Succinate--CoA ligase (LSC1) in Candida albicans

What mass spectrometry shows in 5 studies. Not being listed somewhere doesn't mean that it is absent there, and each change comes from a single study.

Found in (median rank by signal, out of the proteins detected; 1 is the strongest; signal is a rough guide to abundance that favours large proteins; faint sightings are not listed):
* cultured cells — rank 140 of 3600 (3 studies, 140 to 280)
* bone marrow-derived macrophages (Mus musculus with Candida albicans) — rank 580 of 9300 (1 study)

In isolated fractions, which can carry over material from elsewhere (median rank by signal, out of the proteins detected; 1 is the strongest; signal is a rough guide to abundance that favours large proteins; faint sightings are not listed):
* cultured cells, mitochondria — rank 30 of 2000 (1 study)